## RNA-binding protein P (RBP-P), Oryza sativa [Q9LJ04]

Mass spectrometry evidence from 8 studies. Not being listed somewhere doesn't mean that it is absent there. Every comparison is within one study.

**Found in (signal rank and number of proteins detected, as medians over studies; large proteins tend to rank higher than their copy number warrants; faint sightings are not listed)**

  leaf (Oryza sativa with Magnaporthe oryzae) | no. 900 of 2300 (1 study)
  seedling | no. 1200 of 4200 (1 study)
  shoot (Oryza sativa with Rhizoctonia solani) | no. 1300 of 4300 (1 study)
  cultured cells | no. 860 of 1900 (1 study)
  shoot | no. 1400 of 4300 (1 study)
  leaf | no. 1900 of 6200 (5 studies, 220 to 2500)
  seed | no. 2800 of 6000 (1 study)

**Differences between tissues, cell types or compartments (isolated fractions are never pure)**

  seed vs leaf — Oryza sativa — 1.8× lower (n=3)